Caenorhabditis elegans Actin-4 (act-4) [P10986]

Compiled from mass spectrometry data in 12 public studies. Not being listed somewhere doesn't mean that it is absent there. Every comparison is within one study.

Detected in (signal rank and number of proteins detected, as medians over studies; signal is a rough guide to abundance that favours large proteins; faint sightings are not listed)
- adult worm — rank 2 of 2100 (1 study)
- whole body — rank 7 of 4900 (4 studies, 2 to 880)
- whole organism — rank 44 of 3800 (4 studies, 4 to 860)

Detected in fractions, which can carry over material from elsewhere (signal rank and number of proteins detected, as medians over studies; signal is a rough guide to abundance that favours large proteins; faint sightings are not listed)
- whole animal, insoluble fraction — rank 5 of 3900 (1 study)
- whole-animal lysate, insoluble fraction — rank 5 of 2700 (1 study)
- whole-animal lysate, soluble fraction — rank 9 of 4000 (1 study)

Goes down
- day 15 vs day 1 of adulthood, wild type — whole adult C. elegans worms — quantified only in WT day 1 (n=4)

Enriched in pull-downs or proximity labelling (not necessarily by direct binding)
- UNC-45-miniTurbo proximity labelling vs UNC-45-FLAG negative control — streptavidin pull-downs from young adult Caenorhabditis elegans with transgenes expressed in body wall muscle — 2.2-fold (n=5)